Rad51d DNA repair protein RAD51 homolog 4 in Mus musculus

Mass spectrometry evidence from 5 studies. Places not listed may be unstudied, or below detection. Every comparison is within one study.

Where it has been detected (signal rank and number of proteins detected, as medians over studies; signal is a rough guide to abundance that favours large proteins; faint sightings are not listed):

blood progenitor cells — rank 2500 of 8300 (1 study)
mini-oocytes — rank 3700 of 6000 (1 study)

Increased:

primary CD4+ T cells from mice transduced with an empty vector | CD3/CD28 activation for 48 h vs non-stimulated, empty vector | 1.8× (n=4)
CD8+ T cells from wild-type mice | CD3/CD28 stimulation for 48 h vs not stimulated, Foxk1 knockout | 2.7× (n=4)

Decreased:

liver of adult male CD2F1 mice | C26 tumour-bearing cachexia vs PBS control, both vehicle-treated | 1.9× (n=4)